# LUZP1 – Leucine zipper protein 1, Sus scrofa [I3LNF8]

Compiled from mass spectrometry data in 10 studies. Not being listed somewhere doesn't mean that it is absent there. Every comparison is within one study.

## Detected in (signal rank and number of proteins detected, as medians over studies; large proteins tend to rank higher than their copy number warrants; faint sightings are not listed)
- anterior pituitary cells	no. 1100 of 6400 (1 study)
- endometrium	no. 1600 of 5100 (1 study)
- IPEC-J2 cells (Sus scrofa with Salmonella enterica)	no. 1000 of 2100 (1 study)
- IPEC-J2 cells	no. 1100 of 2000 (1 study)
- cecum	no. 1600 of 3500 (1 study)
- pancreatic ductal organoids	no. 3200 of 8300 (1 study)
- lung lower lobe	no. 2100 of 3200 (1 study)
- cerebral cortex	no. 2800 of 4600 (1 study)
- liver	no. 3100 of 5600 (1 study)
- lung	no. 3100 of 4600 (1 study)
- left ventricle	no. 3300 of 5000 (1 study)
- left atrium	no. 3400 of 5200 (1 study)
- right atrium	no. 3600 of 5200 (1 study)